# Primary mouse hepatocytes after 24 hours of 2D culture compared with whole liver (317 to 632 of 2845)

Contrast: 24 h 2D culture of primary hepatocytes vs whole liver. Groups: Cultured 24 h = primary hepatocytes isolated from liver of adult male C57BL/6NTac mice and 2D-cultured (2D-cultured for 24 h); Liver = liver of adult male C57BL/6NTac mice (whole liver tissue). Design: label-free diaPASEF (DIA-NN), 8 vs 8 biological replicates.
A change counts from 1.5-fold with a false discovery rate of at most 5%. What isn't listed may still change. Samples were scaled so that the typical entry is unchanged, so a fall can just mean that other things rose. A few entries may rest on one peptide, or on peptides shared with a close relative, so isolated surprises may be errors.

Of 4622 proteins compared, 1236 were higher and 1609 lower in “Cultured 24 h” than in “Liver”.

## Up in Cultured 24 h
  Rpl6 Large ribosomal subunit protein eL6 [P47911]: 5.3-fold, 8/8 agree
  Uqcr10 Cytochrome b-c1 complex subunit 9 [Q8R1I1]: 5.2-fold, 8/8 agree
  Tmem30b Cell cycle control protein 50B [Q8BHG3]: 5.2-fold, 7/8 agree
  Itih2 Inter-alpha-trypsin inhibitor heavy chain H2 [Q61703]: 5.2-fold, 8/8 agree
  Atp11c Phospholipid-transporting ATPase 11C [Q9QZW0]: 5.2-fold, 8/8 agree
  Kpna4 Importin subunit alpha-3 [O35343]: 5.1-fold, 8/8 agree
  Aass Alpha-aminoadipic semialdehyde synthase, mitochondrial [Q99K67]: 5.1-fold, 8/8 agree
  Abcb7 Iron-sulfur clusters transporter ABCB7, mitochondrial [Q61102]: 5-fold, 8/8 agree
  Pipox Peroxisomal sarcosine oxidase [Q9D826]: 4.9-fold, 8/8 agree
  Grpel2 GrpE protein homolog 2, mitochondrial [O88396]: 4.9-fold, 8/8 agree
  Pgm3 Phosphoacetylglucosamine mutase [Q9CYR6]: 4.9-fold, 7/7 agree
  Tbc1d5 TBC1 domain family member 5 [Q80XQ2]: 4.9-fold, 8/8 agree
  Slc25a11 Mitochondrial 2-oxoglutarate/malate carrier protein [Q9CR62]: 4.8-fold, 8/8 agree
  Palld Palladin [Q9ET54]: 4.8-fold, 8/8 agree
  Acadm Medium-chain specific acyl-CoA dehydrogenase, mitochondrial [P45952]: 4.8-fold, 8/8 agree
  Numa1 Nuclear mitotic apparatus protein 1 [E9Q7G0]: 4.8-fold, 8/8 agree
  Rmdn1 Regulator of microtubule dynamics protein 1 [Q9DCV4]: 4.7-fold, 8/8 agree
  Cox4i1 Cytochrome c oxidase subunit 4 isoform 1, mitochondrial [P19783]: 4.7-fold, 8/8 agree
  Kpna1 Importin subunit alpha-5 [Q60960]: 4.7-fold, 8/8 agree
  Gnai2 Guanine nucleotide-binding protein G(i) subunit alpha-2 [P08752]: 4.7-fold, 8/8 agree
  Abcc3 ATP-binding cassette sub-family C member 3 [B2RX12]: 4.6-fold, 8/8 agree
  Sfxn1 Sideroflexin-1 [Q99JR1]: 4.6-fold, 8/8 agree
  Xpnpep3 Xaa-Pro aminopeptidase 3 [B7ZMP1]: 4.6-fold, 8/8 agree
  Steap4 Metalloreductase STEAP4 [Q923B6]: 4.6-fold, 8/8 agree
  Arpc1a Actin-related protein 2/3 complex subunit 1A [Q9R0Q6]: 4.6-fold, 8/8 agree
  Mrps9 Small ribosomal subunit protein uS9m [Q9D7N3]: 4.6-fold, 8/8 agree
  Stxbp3 Syntaxin-binding protein 3 [Q60770]: 4.6-fold, 8/8 agree
  Nt5c3a Cytosolic 5'-nucleotidase 3A [Q9D020]: 4.6-fold, 8/8 agree
  Ugt2b17 UDP-glucuronosyltransferase 2B17 [P17717]: 4.6-fold, 8/8 agree
  Htatip2 Protein HTATIP2 [Q9Z2G9]: 4.5-fold, 8/8 agree
  Tmed10 Transmembrane emp24 domain-containing protein 10 [Q9D1D4]: 4.5-fold, 8/8 agree
  Slc3a2 Amino acid transporter heavy chain SLC3A2 [P10852]: 4.5-fold, 8/8 agree
  Surf1 Surfeit locus protein 1 [P09925]: 4.5-fold, 8/8 agree
  Dhtkd1 2-oxoadipate dehydrogenase complex component E1 [A2ATU0]: 4.5-fold, 8/8 agree
  Aspg 60 kDa lysophospholipase [A0JNU3]: 4.5-fold, 8/8 agree
  Sec61g Protein transport protein Sec61 subunit gamma [P60060]: 4.5-fold, 8/8 agree
  Aco2 Aconitate hydratase, mitochondrial [Q99KI0]: 4.4-fold, 8/8 agree
  Junb Transcription factor JunB [P09450]: 4.4-fold, 8/8 agree
  Lactb Serine beta-lactamase-like protein LACTB, mitochondrial [Q9EP89]: 4.4-fold, 8/8 agree
  Rmdn2 Regulator of microtubule dynamics protein 2 [Q8BSE0]: 4.4-fold, 8/8 agree
  Rab5c Ras-related protein Rab-5C [P35278]: 4.3-fold, 8/8 agree
  Mgst1 Microsomal glutathione S-transferase 1 [Q91VS7]: 4.3-fold, 8/8 agree
  Hectd1 E3 ubiquitin-protein ligase HECTD1 [Q69ZR2]: 4.3-fold, 8/8 agree
  Hmgcs2 Hydroxymethylglutaryl-CoA synthase, mitochondrial [P54869]: 4.3-fold, 8/8 agree
  Relch RAB11-binding protein RELCH [Q148V7]: 4.3-fold, 8/8 agree
  Gcdh Glutaryl-CoA dehydrogenase, mitochondrial [Q60759]: 4.2-fold, 8/8 agree
  Stoml2 Stomatin-like protein 2, mitochondrial [Q99JB2]: 4.2-fold, 8/8 agree
  Tm9sf3 Transmembrane 9 superfamily member 3 [Q9ET30]: 4.2-fold, 8/8 agree
  Nnt NAD(P) transhydrogenase, mitochondrial [Q61941]: 4.2-fold, 8/8 agree
  Dhcr7 7-dehydrocholesterol reductase [O88455]: 4.2-fold, 8/8 agree
  Gba1 Lysosomal acid glucosylceramidase [P17439]: 4.2-fold, 8/8 agree
  Vps26b Vacuolar protein sorting-associated protein 26B [Q8C0E2]: 4.2-fold, 8/8 agree
  Rpl32 Large ribosomal subunit protein eL32 [P62911]: 4.2-fold, 8/8 agree
  Rhot1 Mitochondrial Rho GTPase 1 [Q8BG51]: 4.1-fold, 8/8 agree
  Yars1 Tyrosine--tRNA ligase, cytoplasmic [Q91WQ3]: 4.1-fold, 8/8 agree
  Acot12 Acetyl-coenzyme A thioesterase [Q9DBK0]: 4.1-fold, 8/8 agree
  Afg3l2 Mitochondrial inner membrane m-AAA protease component AFG3L2 [Q8JZQ2]: 4.1-fold, 8/8 agree
  Cd14 Monocyte differentiation antigen CD14 [P10810]: 4.1-fold, 8/8 agree
  Phb1 Prohibitin 1 [P67778]: 4.1-fold, 8/8 agree
  Mmaa Methylmalonic aciduria type A homolog, mitochondrial [Q8C7H1]: 4-fold, 8/8 agree
  Hsd3b1/Hsd3b3/Hsd3b5 3 beta-hydroxysteroid dehydrogenase/Delta 5-->4-isomerase type 1 [P24815]: 4-fold, 8/8 agree
  Ndufa13 NADH dehydrogenase [ubiquinone] 1 alpha subcomplex subunit 13 [Q9ERS2]: 4-fold, 8/8 agree
  Mtx1 Metaxin-1 [P47802]: 4-fold, 8/8 agree
  Apoc1 Apolipoprotein C-I [P34928]: 4-fold, 8/8 agree
  Dnajc3 DnaJ homolog subfamily C member 3 [Q91YW3]: 4-fold, 8/8 agree
  Atp5f1a ATP synthase F(1) complex subunit alpha, mitochondrial [Q03265]: 4-fold, 8/8 agree
  Mcat Malonyl-CoA-acyl carrier protein transacylase, mitochondrial [Q8R3F5]: 4-fold, 8/8 agree
  Serpina3n Serine protease inhibitor A3N [Q91WP6]: 4-fold, 8/8 agree
  Alyref THO complex subunit 4 [O08583]: 4-fold, 8/8 agree
  Mapre1 Microtubule-associated protein RP/EB family member 1 [Q61166]: 4-fold, 8/8 agree
  Fbxo6 F-box only protein 6 [Q9QZN4]: 3.9-fold, 8/8 agree
  Ddx3x ATP-dependent RNA helicase DDX3X [Q62167]: 3.9-fold, 8/8 agree
  Atp5f1c ATP synthase F(1) complex subunit gamma, mitochondrial [Q91VR2]: 3.9-fold, 8/8 agree
  Apip Methylthioribulose-1-phosphate dehydratase [Q9WVQ5]: 3.9-fold, 7/7 agree
  Uchl5 Ubiquitin carboxyl-terminal hydrolase isozyme L5 [Q9WUP7]: 3.9-fold, 8/8 agree
  Ctnnbl1 Beta-catenin-like protein 1 [Q9CWL8]: 3.9-fold, 8/8 agree
  Tln2 Talin-2 [Q71LX4]: 3.9-fold, 8/8 agree
  Lars1 Leucine--tRNA ligase, cytoplasmic [Q8BMJ2]: 3.9-fold, 8/8 agree
  Ech1 Delta(3,5)-Delta(2,4)-dienoyl-CoA isomerase, mitochondrial [O35459]: 3.9-fold, 8/8 agree

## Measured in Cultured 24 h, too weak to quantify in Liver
  Pak3 Serine/threonine-protein kinase PAK 3 [Q61036]: 8/8 replicates
  Slc39a8 Metal cation symporter ZIP8 [Q91W10]: 8/8 replicates
  P4ha2 Prolyl 4-hydroxylase subunit alpha-2 [Q60716]: 8/8 replicates
  Jun Transcription factor Jun [P05627]: 8/8 replicates
  Riok3 Serine/threonine-protein kinase RIO3 [Q9DBU3]: 8/8 replicates
  Crybb3 Beta-crystallin B3 [Q9JJU9]: 7/8 replicates
  Nrk Nik-related protein kinase [Q9R0G8]: 7/8 replicates
  Rhot2 Mitochondrial Rho GTPase 2 [Q8JZN7]: 8/8 replicates
  Morf4l1/Morf4l2 Mortality factor 4-like protein 1 [P60762]: 8/8 replicates
  Supv3l1 ATP-dependent RNA helicase SUPV3L1, mitochondrial [Q80YD1]: 8/8 replicates
  Asns Asparagine synthetase [glutamine-hydrolyzing] [Q61024]: 8/8 replicates
  Ilvbl 2-hydroxyacyl-CoA lyase 2 [Q8BU33]: 8/8 replicates
  Chmp3 Charged multivesicular body protein 3 [Q9CQ10]: 8/8 replicates
  Mtfp1 Mitochondrial fission process protein 1 [Q9CRB8]: 8/8 replicates
  Zwint Outer kinetochore KNL1 complex subunit ZWINT [Q9CQU5]: 8/8 replicates
  Ppcs Phosphopantothenate--cysteine ligase [Q8VDG5]: 8/8 replicates
  Bpnt2 Golgi-resident adenosine 3',5'-bisphosphate 3'-phosphatase [Q80V26]: 8/8 replicates
  Ormdl3/Ormdl2 ORM1-like protein 3 [Q9CPZ6]: 7/8 replicates
  Rrp1b Ribosomal RNA processing protein 1 homolog B [Q91YK2]: 8/8 replicates
  Tmem120a Transmembrane protein 120A [Q8C1E7]: 8/8 replicates
  Ndufa4l2 NADH dehydrogenase [ubiquinone] 1 alpha subcomplex subunit 4-like 2 [Q4FZG9]: 7/8 replicates
  Eif2ak2 Interferon-induced, double-stranded RNA-activated protein kinase [Q03963]: 8/8 replicates
  Memo1 Protein MEMO1 [Q91VH6]: 8/8 replicates
  Cstf3 Cleavage stimulation factor subunit 3 [Q99LI7]: 7/8 replicates
  Ifit1 Antiviral innate immune response effector IFIT1 [Q64282]: 8/8 replicates
  Mrps25 Small ribosomal subunit protein mS25 [Q9D125]: 8/8 replicates
  Tnfrsf12a Tumor necrosis factor receptor superfamily member 12A [Q9CR75]: 8/8 replicates
  Ralb Ras-related protein Ral-B [Q9JIW9]: 8/8 replicates
  Mfn2 Mitofusin-2 [Q80U63]: 8/8 replicates
  Dtnb Dystrobrevin beta [O70585]: 8/8 replicates
  Mrps5 Small ribosomal subunit protein uS5m [Q99N87]: 8/8 replicates
  Hspb6 Heat shock protein beta-6 [Q5EBG6]: 8/8 replicates
  Mre11 Double-strand break repair protein MRE11 [Q61216]: 8/8 replicates
  Ap1s1 AP-1 complex subunit sigma-1A [P61967]: 8/8 replicates
  Tmem126b Complex I assembly factor TMEM126B, mitochondrial [Q9D1R1]: 8/8 replicates
  Ampd2 AMP deaminase 2 [Q9DBT5]: 8/8 replicates
  Thoc1 THO complex subunit 1 [Q8R3N6]: 8/8 replicates
  Tra2a Transformer-2 protein homolog alpha [Q6PFR5]: 8/8 replicates
  Atf3 Cyclic AMP-dependent transcription factor ATF-3 [Q60765]: 8/8 replicates
  Gnl3 Guanine nucleotide-binding protein-like 3 [Q8CI11]: 8/8 replicates
  Adss1 Adenylosuccinate synthetase isozyme 1 [P28650]: 8/8 replicates
  Bckdk Branched-chain alpha-ketoacid dehydrogenase kinase [O55028]: 7/8 replicates
  Cd63 CD63 antigen [P41731]: 8/8 replicates
  Ptpn23 Tyrosine-protein phosphatase non-receptor type 23 [Q6PB44]: 8/8 replicates
  Slc38a10 Solute carrier family 38 member 10 [Q5I012]: 8/8 replicates
  Psmd14 26S proteasome non-ATPase regulatory subunit 14 [O35593]: 8/8 replicates
  Alg5 Dolichyl-phosphate beta-glucosyltransferase [Q9DB25]: 8/8 replicates
  Tapt1 Transmembrane anterior posterior transformation protein 1 [Q4VBD2]: 8/8 replicates
  Mthfd1l Monofunctional C1-tetrahydrofolate synthase, mitochondrial [Q3V3R1]: 8/8 replicates
  C2cd2 C2 domain-containing protein 2 [E9Q3C1]: 8/8 replicates
  Exoc3 Exocyst complex component 3 [Q6KAR6]: 8/8 replicates
  Efcc1 EF-hand and coiled-coil domain-containing protein 1 [Q9JJF6]: 8/8 replicates
  Mrps30 Large ribosomal subunit protein mL65 [Q9D0G0]: 8/8 replicates
  Nosip Nitric oxide synthase-interacting protein [Q9D6T0]: 7/8 replicates
  Prpf40b Pre-mRNA-processing factor 40 homolog B [Q80W14]: 8/8 replicates
  Tnfrsf10b Tumor necrosis factor receptor superfamily member 10B [Q9QZM4]: 8/8 replicates
  Ppp1r21 Protein phosphatase 1 regulatory subunit 21 [Q3TDD9]: 8/8 replicates
  Trim14 Tripartite motif-containing protein 14 [Q8BVW3]: 8/8 replicates
  Morc3 MORC family CW-type zinc finger protein 3 [F7BJB9]: 8/8 replicates
  Hgsnat Heparan-alpha-glucosaminide N-acetyltransferase [Q3UDW8]: 8/8 replicates
  Ctps1 CTP synthase 1 [P70698]: 8/8 replicates
  Kct2 Keratinocyte-associated transmembrane protein 2 [Q8K201]: 8/8 replicates
  Nup88 Nuclear pore complex protein Nup88 [Q8CEC0]: 8/8 replicates
  Tff2 Trefoil factor 2 [Q03404]: 8/8 replicates
  Cant1 Soluble calcium-activated nucleotidase 1 [Q8VCF1]: 8/8 replicates
  Abcb10 ATP-binding cassette sub-family B member 10, mitochondrial [Q9JI39]: 8/8 replicates
  Saraf Store-operated calcium entry-associated regulatory factor [Q8R3Q0]: 7/8 replicates
  Fosl1 Fos-related antigen 1 [P48755]: 8/8 replicates
  Cyp2b10 Cytochrome P450 2B10 [P12791]: 8/8 replicates
  Ndufaf1 Complex I intermediate-associated protein 30, mitochondrial [Q9CWX2]: 8/8 replicates
  Ints6 Integrator complex subunit 6 [Q6PCM2]: 8/8 replicates
  Ninl Ninein-like protein [Q6ZQ12]: 8/8 replicates
  V1ra11/Vmn1r45/Vmn1r48 Vomeronasal type-1 receptor A11 [Q8R2E6]: 8/8 replicates
  Znf280d Zinc finger protein 280D [Q68FE8]: 8/8 replicates
  Derl2 Derlin-2 [Q8BNI4]: 8/8 replicates
  Pik3r4 Phosphoinositide 3-kinase regulatory subunit 4 [Q8VD65]: 7/8 replicates
  Map1lc3b Microtubule-associated protein 1 light chain 3 beta [Q9CQV6]: 8/8 replicates
  Rap2c Ras-related protein Rap-2c [Q8BU31]: 8/8 replicates
  Tes Testin [P47226]: 8/8 replicates

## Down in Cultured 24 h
  Bgn Biglycan [P28653]: 6.2-fold, 4/4 agree
  Dap Death-associated protein 1 [Q91XC8]: 6.2-fold, 8/8 agree
  Tdrp Testis development-related protein [Q8C5P7]: 6.2-fold, 8/8 agree
  Kcmf1 E3 ubiquitin-protein ligase KCMF1 [Q80UY2]: 6.1-fold, 8/8 agree
  Bud13 BUD13 homolog [Q8R149]: 6.1-fold, 8/8 agree
  Il16 Pro-interleukin-16 [O54824]: 6.1-fold, 5/5 agree
  Med19 Mediator of RNA polymerase II transcription subunit 19 [Q8C1S0]: 6.1-fold, 7/7 agree
  Chmp5 Charged multivesicular body protein 5 [Q9D7S9]: 6-fold, 8/8 agree
  Kank3 KN motif and ankyrin repeat domain-containing protein 3 [Q9Z1P7]: 6-fold, 8/8 agree
  Rnaset2a/Rnaset2b Ribonuclease T2-A [C0HKG5]: 6-fold, 8/8 agree
  Coq8a Atypical kinase COQ8A, mitochondrial [Q60936]: 6-fold, 8/8 agree
  Cwc25 Pre-mRNA-splicing factor CWC25 homolog [Q9DBF7]: 5.9-fold, 8/8 agree
  Zfand2b AN1-type zinc finger protein 2B [Q91X58]: 5.9-fold, 8/8 agree
  Ugt1a9/Ugt1a1/Ugt1a6 UDP-glucuronosyltransferase 1A9 [Q62452]: 5.9-fold, 8/8 agree
  Eif4ebp2 Eukaryotic translation initiation factor 4E-binding protein 2 [P70445]: 5.8-fold, 8/8 agree
  Dtd1 D-aminoacyl-tRNA deacylase 1 [Q9DD18]: 5.7-fold, 8/8 agree
  Plekho2 Pleckstrin homology domain-containing family O member 2 [Q8K124]: 5.7-fold, 8/8 agree
  Pym1 Partner of Y14 and mago [Q8CHP5]: 5.7-fold, 8/8 agree
  Arhgap17 Rho GTPase-activating protein 17 [Q3UIA2]: 5.7-fold, 8/8 agree
  Cdkn2c Cyclin-dependent kinase 4 inhibitor C [Q60772]: 5.6-fold, 8/8 agree
  Dsc2 Desmocollin-2 [P55292]: 5.6-fold, 8/8 agree
  Ece1 Endothelin-converting enzyme 1 [Q4PZA2]: 5.5-fold, 8/8 agree
  Rilp Rab-interacting lysosomal protein [Q5ND29]: 5.5-fold, 8/8 agree
  Pzp Pregnancy zone protein [Q61838]: 5.5-fold, 8/8 agree
  Folr2 Folate receptor beta [Q05685]: 5.4-fold, 6/6 agree
  Ciapin1 Anamorsin [Q8WTY4]: 5.4-fold, 8/8 agree
  Hook3 Protein Hook homolog 3 [Q8BUK6]: 5.4-fold, 8/8 agree
  Chmp1a Charged multivesicular body protein 1a [Q921W0]: 5.3-fold, 8/8 agree
  Phc3 Polyhomeotic-like protein 3 [Q8CHP6]: 5.3-fold, 8/8 agree
  Pja1 E3 ubiquitin-protein ligase Praja-1 [O55176]: 5.3-fold, 8/8 agree
  Afm Afamin [O89020]: 5.2-fold, 6/6 agree
  Ddah2 Putative hydrolase DDAH2 [Q99LD8]: 5.2-fold, 8/8 agree
  Nudcd3 NudC domain-containing protein 3 [Q8R1N4]: 5.2-fold, 4/4 agree
  Casc3 Protein CASC3 [Q8K3W3]: 5.2-fold, 8/8 agree
  Gpld1 Phosphatidylinositol-glycan-specific phospholipase D [O70362]: 5.2-fold, 8/8 agree
  Gng2 Guanine nucleotide-binding protein G(I)/G(S)/G(O) subunit gamma-2 [P63213]: 5.2-fold, 7/7 agree
  Atp6v1f V-type proton ATPase subunit F [Q9D1K2]: 5.1-fold, 8/8 agree
  Rps19bp1 Active regulator of SIRT1 [Q8C6B9]: 5.1-fold, 8/8 agree
  Nherf2 Na(+)/H(+) exchange regulatory cofactor NHE-RF2 [Q9JHL1]: 5.1-fold, 8/8 agree
  Cirbp Cold-inducible RNA-binding protein [P60824]: 5.1-fold, 8/8 agree
  Aldh7a1 Alpha-aminoadipic semialdehyde dehydrogenase [Q9DBF1]: 5-fold, 8/8 agree
  Ube2f NEDD8-conjugating enzyme UBE2F [Q9CY34]: 5-fold, 8/8 agree
  Mzt1 Mitotic-spindle organizing protein 1 [Q8BUR9]: 5-fold, 8/8 agree
  Hrg Histidine-rich glycoprotein [Q9ESB3]: 5-fold, 8/8 agree
  Atrx Transcriptional regulator ATRX [Q61687]: 5-fold, 8/8 agree
  Epb41l2 Band 4.1-like protein 2 [O70318]: 5-fold, 8/8 agree
  Sarg Specifically androgen-regulated gene protein [Q8BI29]: 5-fold, 7/7 agree
  Ifitm2 Interferon-induced transmembrane protein 2 [Q99J93]: 5-fold, 8/8 agree
  Fn1 Fibronectin [P11276]: 5-fold, 8/8 agree
  Lgals1 Galectin-1 [P16045]: 4.9-fold, 8/8 agree
  Rfxap Regulatory factor X-associated protein [Q8VCG9]: 4.9-fold, 7/7 agree
  Gprin3 G protein-regulated inducer of neurite outgrowth 3 [Q8BWS5]: 4.9-fold, 8/8 agree
  Tsc22d3 TSC22 domain family protein 3 [Q9Z2S7]: 4.9-fold, 8/8 agree
  Dctpp1 dCTP pyrophosphatase 1 [Q9QY93]: 4.9-fold, 8/8 agree
  Kng1 Kininogen-1 [O08677]: 4.9-fold, 8/8 agree
  Tagln2 Transgelin-2 [Q9WVA4]: 4.9-fold, 8/8 agree
  Ifi30 Gamma-interferon-inducible lysosomal thiol reductase [Q9ESY9]: 4.9-fold, 7/7 agree
  Stim2 Stromal interaction molecule 2 [P83093]: 4.8-fold, 8/8 agree
  Slc7a6os Probable RNA polymerase II nuclear localization protein SLC7A6OS [Q7TPE5]: 4.8-fold, 8/8 agree
  Tab2 TGF-beta-activated kinase 1 and MAP3K7-binding protein 2 [Q99K90]: 4.8-fold, 8/8 agree
  Snap29 Synaptosomal-associated protein 29 [Q9ERB0]: 4.8-fold, 8/8 agree
  Entpd1 Ectonucleoside triphosphate diphosphohydrolase 1 [P55772]: 4.8-fold, 8/8 agree
  Efnb1 Ephrin-B1 [P52795]: 4.8-fold, 8/8 agree
  Ensa Alpha-endosulfine [P60840]: 4.8-fold, 8/8 agree
  Pex39 Peroxisomal biogenesis factor 39 [Q9D727]: 4.8-fold, 8/8 agree
  Bcl7b B-cell CLL/lymphoma 7 protein family member B [Q921K9]: 4.7-fold, 8/8 agree
  Surf6 Surfeit locus protein 6 [P70279]: 4.7-fold, 8/8 agree
  Zfand6 AN1-type zinc finger protein 6 [Q9DCH6]: 4.7-fold, 8/8 agree
  Ccdc117 Coiled-coil domain-containing protein 117 [Q6PB51]: 4.7-fold, 8/8 agree
  Hdgfl2 Hepatoma-derived growth factor-related protein 2 [Q3UMU9]: 4.7-fold, 8/8 agree
  Haus7 HAUS augmin-like complex subunit 7 [Q8BKT8]: 4.7-fold, 4/4 agree
  Fam25a Protein FAM25A [Q8CF02]: 4.7-fold, 8/8 agree
  Arpp19/Ensa cAMP-regulated phosphoprotein 19 [P56212]: 4.7-fold, 8/8 agree
  Med22 Mediator of RNA polymerase II transcription subunit 22 [Q62276]: 4.6-fold, 8/8 agree
  Naaa N-acylethanolamine-hydrolyzing acid amidase [Q9D7V9]: 4.6-fold, 8/8 agree
  Pea15 Astrocytic phosphoprotein PEA-15 [Q62048]: 4.6-fold, 8/8 agree
  Csrp1 Cysteine and glycine-rich protein 1 [P97315]: 4.6-fold, 8/8 agree
  Sipa1l1 Signal-induced proliferation-associated 1-like protein 1 [Q8C0T5]: 4.6-fold, 6/6 agree
  Vamp2 Vesicle-associated membrane protein 2 [P63044]: 4.5-fold, 8/8 agree

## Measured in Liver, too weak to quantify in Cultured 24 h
  Mbnl2/Mbnl1 Muscleblind-like protein 2 [Q8C181]: 8/8 replicates
  Stat4 Signal transducer and activator of transcription 4 [P42228]: 8/8 replicates
  Cpeb1 Cytoplasmic polyadenylation element-binding protein 1 [P70166]: 8/8 replicates
  Rcsd1 CapZ-interacting protein [Q3UZA1]: 8/8 replicates
  Mxra7 Matrix-remodeling-associated protein 7 [Q9CZH7]: 8/8 replicates
  Ak1 Adenylate kinase isoenzyme 1 [Q9R0Y5]: 8/8 replicates
  Polr2m DNA-directed RNA polymerase II subunit GRINL1A [Q6P6I6]: 8/8 replicates
  Dixdc1 Dixin [Q80Y83]: 8/8 replicates
  Tfeb Transcription factor EB [Q9R210]: 8/8 replicates
  Zkscan3 Zinc finger protein with KRAB and SCAN domains 3 [Q91VW9]: 8/8 replicates
  Nes Nestin [Q6P5H2]: 8/8 replicates
  Tinagl1 Tubulointerstitial nephritis antigen-like [Q99JR5]: 8/8 replicates
  Fcer1g High affinity immunoglobulin epsilon receptor subunit gamma [P20491]: 8/8 replicates
  Niban1 Protein Niban 1 [Q3UW53]: 8/8 replicates
  Itgal Integrin alpha-L [P24063]: 8/8 replicates
  Foxo3 Forkhead box protein O3 [Q9WVH4]: 8/8 replicates
  P01644 Ig kappa chain V-V region HP R16.7: 8/8 replicates
  Tmem119 Transmembrane protein 119 [Q8R138]: 8/8 replicates
  Gfap/Krt8/Vim/… Glial fibrillary acidic protein [P03995]: 8/8 replicates
  Q9CX25 Uncharacterized protein C10orf143 homolog: 8/8 replicates
  Bcl7c/Bcl7b B-cell CLL/lymphoma 7 protein family member C [O08664]: 7/8 replicates
  Cd74 H-2 class II histocompatibility antigen gamma chain [P04441]: 8/8 replicates
  Cdh5 Cadherin-5 [P55284]: 8/8 replicates
  Ppp1r14a Protein phosphatase 1 regulatory subunit 14A [Q91VC7]: 8/8 replicates
  Rgs10 Regulator of G-protein signaling 10 [Q9CQE5]: 8/8 replicates
  Ca1 Carbonic anhydrase 1 [P13634]: 8/8 replicates
  Elof1 Transcription elongation factor 1 homolog [P60003]: 8/8 replicates
  P03977 Ig kappa chain V-III region 50S10.1: 8/8 replicates
  Rap1b Ras-related protein Rap-1b [Q99JI6]: 8/8 replicates
  Max Protein max [P28574]: 8/8 replicates
  Sik3 Serine/threonine-protein kinase SIK3 [Q6P4S6]: 8/8 replicates
  Snca Alpha-synuclein [O55042]: 8/8 replicates
  Slc1a2 Excitatory amino acid transporter 2 [P43006]: 7/8 replicates
  Q9D937 Uncharacterized protein C11orf98 homolog: 8/8 replicates
  Sall1 Sal-like protein 1 [Q9ER74]: 8/8 replicates
  Cbarp Voltage-dependent calcium channel beta subunit-associated regulatory protein [Q66L44]: 7/8 replicates
  Wipf1 WAS/WASL-interacting protein family member 1 [Q8K1I7]: 8/8 replicates
  Scd1 Acyl-CoA desaturase 1 [P13516]: 8/8 replicates
  Q3U6N9 UPF0488 protein C8orf33 homolog: 8/8 replicates
  Rnf187 E3 ubiquitin-protein ligase RNF187 [Q8BFX1]: 8/8 replicates
  Itga8 Integrin alpha-8 [A2ARA8]: 8/8 replicates
  Dcaf5 DDB1- and CUL4-associated factor 5 [Q80T85]: 8/8 replicates
  Igkv5-48 Immunoglobulin kappa variable 5-48 [P01642]: 8/8 replicates
  Gpbp1l1 Vasculin-like protein 1 [Q6NZP2]: 8/8 replicates
  Ggt6 Glutathione hydrolase 6 [Q6PDE7]: 8/8 replicates
  Sh3bp5 SH3 domain-binding protein 5 [Q9Z131]: 8/8 replicates
  Creb3l3 Cyclic AMP-responsive element-binding protein 3-like protein 3 [Q91XE9]: 8/8 replicates
  Apobr Apolipoprotein B receptor [Q8VBT6]: 8/8 replicates
  Palm Paralemmin-1 [Q9Z0P4]: 8/8 replicates
  Cep128 Centrosomal protein of 128 kDa [Q8BI22]: 7/8 replicates
  F12 Coagulation factor XII [Q80YC5]: 8/8 replicates
  Nfib Nuclear factor 1 B-type [P97863]: 8/8 replicates
  Cttnbp2nl CTTNBP2 N-terminal-like protein [Q99LJ0]: 8/8 replicates
  Cav1 Caveolin-1 [P49817]: 8/8 replicates
  Xlr3a/Xlr3b X-linked lymphocyte-regulated protein 3A [Q60595]: 8/8 replicates
  Hspg2 Basement membrane-specific heparan sulfate proteoglycan core protein [Q05793]: 8/8 replicates
  Capg Macrophage-capping protein [P24452]: 8/8 replicates
  P06330 Ig heavy chain V region AC38 205.12: 8/8 replicates
  P01631 Ig kappa chain V-II region 26-10: 8/8 replicates
  Dpep1 Dipeptidase 1 [P31428]: 8/8 replicates
  Iftap Intraflagellar transport-associated protein [Q9CQI4]: 8/8 replicates
  Fut11 GDP-fucose protein O-fucosyltransferase 4 [Q8BHC9]: 8/8 replicates
  Anxa1 Annexin A1 [P10107]: 8/8 replicates
  Pecam1 Platelet endothelial cell adhesion molecule [Q08481]: 8/8 replicates
  Cyp2b19 Cytochrome P450 2B19 [O55071]: 8/8 replicates
  Sh3kbp1 SH3 domain-containing kinase-binding protein 1 [Q8R550]: 8/8 replicates
  Znf330 Zinc finger protein 330 [Q922H9]: 8/8 replicates
  Klf12 Krueppel-like factor 12 [O35738]: 8/8 replicates
  D17h6s53e Uncharacterized protein C6orf47 homolog [Q9Z1R4]: 7/8 replicates
  Shank3 SH3 and multiple ankyrin repeat domains protein 3 [Q4ACU6]: 8/8 replicates
  Nol7 U3 small nucleolar RNA-associated protein NOL7 [Q9D7Z3]: 8/8 replicates
  Nol12 Nucleolar protein 12 [Q8BG17]: 7/8 replicates
  Ppp1r18 Phostensin [Q8BQ30]: 8/8 replicates
  Mertk Tyrosine-protein kinase Mer [Q60805]: 8/8 replicates
  Sncg Gamma-synuclein [Q9Z0F7]: 8/8 replicates
  Nol3 Nucleolar protein 3 [Q9D1X0]: 8/8 replicates
  P01680 Ig kappa chain V-IV region S107B: 7/8 replicates
  Fyb1 FYN-binding protein 1 [O35601]: 8/8 replicates
  Stab1 Stabilin-1 [Q8R4Y4]: 8/8 replicates